## Candida albicans Uncharacterized protein (orf19.8881)

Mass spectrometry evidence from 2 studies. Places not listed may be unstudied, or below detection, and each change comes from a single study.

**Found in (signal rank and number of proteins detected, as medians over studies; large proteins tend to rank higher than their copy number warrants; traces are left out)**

- cultured cells  no. 1100 of 3300 (1 study)
- bone marrow-derived macrophages (Mus musculus with Candida albicans)  no. 4700 of 9300 (1 study)

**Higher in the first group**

- YNB-NAG vs YNB minimal medium [Candida albicans SC5314 cells]: 2.8× (n=4)
- Lee medium vs YNB minimal medium [Candida albicans SC5314 cells]: 3.8× (n=4)